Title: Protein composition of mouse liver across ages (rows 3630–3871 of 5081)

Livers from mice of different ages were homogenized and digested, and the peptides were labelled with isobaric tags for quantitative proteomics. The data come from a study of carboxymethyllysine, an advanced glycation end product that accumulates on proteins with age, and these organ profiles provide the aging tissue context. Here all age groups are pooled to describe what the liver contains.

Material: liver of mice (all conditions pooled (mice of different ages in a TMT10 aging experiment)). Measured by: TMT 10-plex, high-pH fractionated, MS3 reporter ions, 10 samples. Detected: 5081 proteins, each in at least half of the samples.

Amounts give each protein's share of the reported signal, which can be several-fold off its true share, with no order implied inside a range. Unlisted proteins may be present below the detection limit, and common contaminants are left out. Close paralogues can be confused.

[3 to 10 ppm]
* Acap2 – Arf-GAP with coiled-coil, ANK repeat and PH domain-containing protein 2
* Acot11 – Acyl-coenzyme A thioesterase 11
* Acot9 – Acyl-coenzyme A thioesterase 9, mitochondrial
* Adprh – ADP-ribosylhydrolase ARH1
* Afg1l – AFG1-like ATPase
* Agps – Alkyldihydroxyacetonephosphate synthase, peroxisomal
* Akr1b7 – Aldo-keto reductase family 1 member B7
* Alox5ap – Arachidonate 5-lipoxygenase-activating protein
* Ank2/Ank3/Ank1 – Ankyrin-2
* Ankrd28 – Serine/threonine-protein phosphatase 6 regulatory ankyrin repeat subunit A
* Apoc4 – Apolipoprotein C-IV
* Apod – Apolipoprotein D
* Arhgap17 – Rho GTPase-activating protein 17
* Arhgap42 – Rho GTPase-activating protein 42
* Armc6 – Armadillo repeat-containing protein 6
* Ascc2 – Activating signal cointegrator 1 complex subunit 2
* Atg5 – Autophagy protein 5
* Atp8b1 – Phospholipid-transporting ATPase IC
* Bak1 – Bcl-2 homologous antagonist/killer
* Bcas2 – Pre-mRNA-splicing factor SPF27
* Bcl2l1 – Bcl-2-like protein 1
* Bet1 – BET1 homolog
* Bin2/Bin1 – Bridging integrator 2
* Bloc1s5 – Biogenesis of lysosome-related organelles complex 1 subunit 5
* Brd4/Brd3 – Bromodomain-containing protein 4
* C1qa – Complement C1q subcomponent subunit A
* Calcrl – Calcitonin gene-related peptide type 1 receptor
* Camk1 – Calcium/calmodulin-dependent protein kinase type 1
* Cc2d1a – Coiled-coil and C2 domain-containing protein 1A
* Cdc123 – Translation initiation factor eIF2 assembly protein
* Cdc40 – Pre-mRNA-processing factor 17
* Cdk5 – Cyclin-dependent kinase 5
* Cdkn1b – Cyclin-dependent kinase inhibitor 1B
* Ceacam1 – Cell adhesion molecule CEACAM1
* Cenpe – Centromere-associated protein E
* Chmp6 – Charged multivesicular body protein 6
* Clasp2 – CLIP-associating protein 2
* Cln5 – Bis(monoacylglycero)phosphate synthase CLN5
* Cnih4 – Protein cornichon homolog 4
* Cnpy4 – Protein canopy homolog 4
* Cobl – Protein cordon-bleu
* Commd7 – COMM domain-containing protein 7
* Commd9 – COMM domain-containing protein 9
* Cops7b – COP9 signalosome complex subunit 7b
* Coq4 – Ubiquinone biosynthesis protein COQ4 homolog, mitochondrial
* Cox16 – Cytochrome c oxidase assembly protein COX16 homolog, mitochondrial
* Cpsf2 – Cleavage and polyadenylation specificity factor subunit 2
* Cpsf3 – Cleavage and polyadenylation specificity factor subunit 3
* Creb3l3/Esyt2 – Cyclic AMP-responsive element-binding protein 3-like protein 3
* Csrp2 – Cysteine and glycine-rich protein 2
* Cstf3 – Cleavage stimulation factor subunit 3
* Cyp26a1 – Cytochrome P450 26A1
* D17h6s53e – Uncharacterized protein C6orf47 homolog
* D3Ertd751e – UPF0462 protein C4orf33 homolog
* Dap – Death-associated protein 1
* Dctpp1 – dCTP pyrophosphatase 1
* Ddx18 – ATP-dependent RNA helicase DDX18
* Ddx27 – Probable ATP-dependent RNA helicase DDX27
* Dhodh – Dihydroorotate dehydrogenase (quinone), mitochondrial
* Dhx30 – ATP-dependent RNA helicase DHX30
* Diaph2 – Protein diaphanous homolog 2
* Dicer1 – Endoribonuclease Dicer
* Dnaja4 – DnaJ homolog subfamily A member 4
* Dnajc25 – DnaJ homolog subfamily C member 25
* Dock2 – Dedicator of cytokinesis protein 2
* Dohh – Deoxyhypusine hydroxylase
* Dynll1 – Dynein light chain 1, cytoplasmic
* Elfn2 – Protein phosphatase 1 regulatory subunit 29
* Elmo1 – Engulfment and cell motility protein 1
* Elp4 – Elongator complex protein 4
* Emg1 – Ribosomal RNA small subunit methyltransferase NEP1
* Ensa – Alpha-endosulfine
* Eny2 – Transcription and mRNA export factor ENY2
* Exoc2 – Exocyst complex component 2
* Exoc3 – Exocyst complex component 3
* Exosc10 – Exosome complex component 10
* Exosc6 – Exosome complex component MTR3
* F11 – Coagulation factor XI
* Fam120c – Constitutive coactivator of PPAR-gamma-like protein 2
* Fam83h – Protein FAM83H
* Fen1 – Flap endonuclease 1
* Fer – Tyrosine-protein kinase Fer
* Fhit – Bis(5'-adenosyl)-triphosphatase
* Fmo2 – Dimethylaniline monooxygenase [N-oxide-forming] 2
* Fto – Alpha-ketoglutarate-dependent dioxygenase FTO
* Fyttd1 – UAP56-interacting factor
* Gatad2a – Transcriptional repressor p66 alpha
* Gltpd2 – Glycolipid transfer protein domain-containing protein 2
* Gng5 – Guanine nucleotide-binding protein G(I)/G(S)/G(O) subunit gamma-5
* Gnpat – Dihydroxyacetone phosphate acyltransferase
* Guf1 – Translation factor Guf1, mitochondrial
* H1-1 – Histone H1.1
* H2-Aa – H-2 class II histocompatibility antigen, A-B alpha chain
* H3c1 – Histone H3.1
* Hccs – Holocytochrome c-type synthase
* Hdac6 – Protein deacetylase HDAC6
* Hfe – Hereditary hemochromatosis protein homolog
* Hk2 – Hexokinase-2
* Hmgcr – 3-hydroxy-3-methylglutaryl-coenzyme A reductase
* Hnf1a – Hepatocyte nuclear factor 1-alpha
* Hpn – Serine protease hepsin
* Hsdl1 – Inactive hydroxysteroid dehydrogenase-like protein 1
* Hspa12a – Heat shock 70 kDa protein 12A
* Igfals – Insulin-like growth factor-binding protein complex acid labile subunit
* Il16 – Pro-interleukin-16
* Ipo8 – Importin-8
* Isoc2b – Isochorismatase domain-containing protein 2B
* Isyna1 – Inositol-3-phosphate synthase 1
* Itm2b – Integral membrane protein 2B
* Kgd4 – Alpha-ketoglutarate dehydrogenase component 4
* Kpna6 – Importin subunit alpha-7
* Ldlrap1 – Low density lipoprotein receptor adapter protein 1
* Leo1 – RNA polymerase-associated protein LEO1
* Lias – Lipoyl synthase, mitochondrial
* Lipc – Hepatic triacylglycerol lipase
* Lmbrd1 – Lysosomal cobalamin transport escort protein LMBD1
* Lnpep – Leucyl-cystinyl aminopeptidase
* Lsg1 – Large subunit GTPase 1 homolog
* Luc7l2 – Putative RNA-binding protein Luc7-like 2
* Luzp1 – Leucine zipper protein 1
* Lyz2 – Lysozyme C-2
* Man2a2/Man2a1 – Alpha-mannosidase 2x
* Map7d1 – MAP7 domain-containing protein 1
* Mapda – N6-Methyl-AMP deaminase
* Masp2 – Mannan-binding lectin serine protease 2
* Mcm5 – DNA replication licensing factor MCM5
* Mecp2 – Methyl-CpG-binding protein 2
* Mettl13 – eEF1A lysine and N-terminal methyltransferase
* Mgat1 – Alpha-1,3-mannosyl-glycoprotein 2-beta-N-acetylglucosaminyltransferase
* Mrpl20 – Large ribosomal subunit protein bL20m
* Mrpl54 – Large ribosomal subunit protein mL54
* Mrtfb – Myocardin-related transcription factor B
* mt-Co3 – Cytochrome c oxidase subunit 3
* mt-Nd3 – NADH-ubiquinone oxidoreductase chain 3
* Mta1/Mta2/Mta3 – Metastasis-associated protein MTA1
* Mtm1 – Myotubularin
* Mtnap1 – Mitochondrial nucleoid-associated protein 1
* Mvb12a – Multivesicular body subunit 12A
* Naa10 – N-alpha-acetyltransferase 10
* Naalad2 – N-acetylated-alpha-linked acidic dipeptidase 2
* Ncf4 – Neutrophil cytosol factor 4
* Ndrg1 – Protein NDRG1
* Ndufa3 – NADH dehydrogenase [ubiquinone] 1 alpha subcomplex subunit 3
* Nedd4l – E3 ubiquitin-protein ligase NEDD4-like
* Nnmt – Nicotinamide N-methyltransferase
* Nudt8 – Mitochondrial coenzyme A diphosphatase NUDT8
* Nup160 – Nuclear pore complex protein Nup160
* Ogfod3 – 2-oxoglutarate and iron-dependent oxygenase domain-containing protein 3
* Ormdl3 – ORM1-like protein 3
* P01631 – Ig kappa chain V-II region 26-10
* Pak1ip1 – p21-activated protein kinase-interacting protein 1
* Pawr – PRKC apoptosis WT1 regulator protein
* Pdcl – Phosducin-like protein
* Pdcl3 – Phosducin-like protein 3
* Pex13 – Peroxisomal membrane protein PEX13
* Pex39 – Peroxisomal biogenesis factor 39
* Phactr4 – Phosphatase and actin regulator 4
* Phykpl – 5-phosphohydroxy-L-lysine phospho-lyase
* Pigu – GPI-anchor transamidase component PIGU
* Pik3r1 – Phosphatidylinositol 3-kinase regulatory subunit alpha
* Pkn2 – Serine/threonine-protein kinase N2
* Plod3/Plod1 – Multifunctional procollagen lysine hydroxylase and glycosyltransferase LH3
* Pnkd – Probable thioesterase PNKD
* Pnpla6 – Patatin-like phospholipase domain-containing protein 6
* Pofut1 – GDP-fucose protein O-fucosyltransferase 1
* Poldip3 – Polymerase delta-interacting protein 3
* Ppic – Peptidyl-prolyl cis-trans isomerase C
* Ppp1r11 – E3 ubiquitin-protein ligase PPP1R11
* Ppp1r9b – Neurabin-2
* Ppp2r5c – Serine/threonine-protein phosphatase 2A 56 kDa regulatory subunit gamma isoform
* Prpf38a – Pre-mRNA-splicing factor 38A
* Pten – Phosphatidylinositol 3,4,5-trisphosphate 3-phosphatase and dual-specificity protein phosphatase PTEN
* Ptpra – Receptor-type tyrosine-protein phosphatase alpha
* Pwp2 – Periodic tryptophan protein 2 homolog
* Pyroxd2 – Pyridine nucleotide-disulfide oxidoreductase domain-containing protein 2
* Q9CYS6 – Uncharacterized protein C2orf72 homolog
* Qrich1 – Transcriptional regulator QRICH1
* Qrsl1 – Glutamyl-tRNA(Gln) amidotransferase subunit A, mitochondrial
* Rab3d – Ras-related protein Rab-3D
* Rab3ip – Rab-3A-interacting protein
* Rab5if – GEL complex subunit OPTI
* Ralgapa2/Rpl26 – Ral GTPase-activating protein subunit alpha-2
* Rbm22 – Pre-mRNA-splicing factor RBM22
* Rbm27 – RNA-binding protein 27
* Rbmxl1 – RNA binding motif protein, X-linked-like-1
* Reep5 – Receptor expression-enhancing protein 5
* Renbp – N-acylglucosamine 2-epimerase
* Rilp – Rab-interacting lysosomal protein
* Rimoc1 – RAB7A-interacting MON1-CCZ1 complex subunit 1
* Rpia – Ribose-5-phosphate isomerase
* Rpusd3 – Mitochondrial mRNA pseudouridine synthase Rpusd3
* Rrm1 – Ribonucleoside-diphosphate reductase large subunit
* Rtf1 – RNA polymerase-associated protein RTF1 homolog
* Scamp2 – Secretory carrier-associated membrane protein 2
* Sdr42e1 – Short-chain dehydrogenase/reductase family 42E member 1
* Seh1l – Nucleoporin SEH1
* Sh3glb2 – Endophilin-B2
* Shc1 – SHC-transforming protein 1
* Slc25a44 – Solute carrier family 25 member 44
* Slc30a1 – Proton-coupled zinc antiporter SLC30A1
* Slc39a14 – Metal cation symporter ZIP14
* Slco2a1 – Solute carrier organic anion transporter family member 2A1
* Smarcd2 – SWI/SNF-related matrix-associated actin-dependent regulator of chromatin subfamily D member 2
* Smim12 – Small integral membrane protein 12
* Snrpg – Small nuclear ribonucleoprotein G
* Specc1l – Cytospin-A
* St3gal4 – CMP-N-acetylneuraminate-beta-galactosamide-alpha-2,3-sialyltransferase 4
* Strn4 – Striatin-4
* Sun2 – SUN domain-containing protein 2
* Tacc1 – Transforming acidic coiled-coil-containing protein 1
* Tars3 – Threonine--tRNA ligase 2, cytoplasmic
* Tbcc – Tubulin-specific chaperone C
* Tbl3 – Transducin beta-like protein 3
* Tbxas1 – Thromboxane-A synthase
* Tdrd7 – Tudor domain-containing protein 7
* Tfb1m – Dimethyladenosine transferase 1, mitochondrial
* Thoc6 – THO complex subunit 6 homolog
* Timm21 – Mitochondrial import inner membrane translocase subunit Tim21
* Tjp3 – Tight junction protein ZO-3
* Tmem11 – Transmembrane protein 11, mitochondrial
* Tnpo2 – Transportin-2
* Tomm6 – Mitochondrial import receptor subunit TOM6 homolog
* Tpd52l1 – Tumor protein D53
* Trappc4 – Trafficking protein particle complex subunit 4
* Trappc6b – Trafficking protein particle complex subunit 6B
* Triap1 – TP53-regulated inhibitor of apoptosis 1
* Trmu – Mitochondrial tRNA-specific 2-thiouridylase 1
* Tubb1 – Tubulin beta-1 chain
* Tyw1 – S-adenosyl-L-methionine-dependent tRNA 4-demethylwyosine synthase TYW1
* U2surp – U2 snRNP-associated SURP motif-containing protein
* Ubac2 – Ubiquitin-associated domain-containing protein 2
* Ube2f – NEDD8-conjugating enzyme UBE2F
* Ube3c – Ubiquitin-protein ligase E3C
* Ubp1 – Upstream-binding protein 1
* Vps11 – Vacuolar protein sorting-associated protein 11 homolog
* Vps4a – Vacuolar protein sorting-associated protein 4A
* Vrk1 – Serine/threonine-protein kinase VRK1
* Wdr6 – tRNA (34-2'-O)-methyltransferase regulator WDR6
* Wdr73 – Integrator complex assembly factor WDR73
* Yes1 – Tyrosine-protein kinase Yes
* Zbtb20 – Zinc finger and BTB domain-containing protein 20
* Zfpl1 – Zinc finger protein-like 1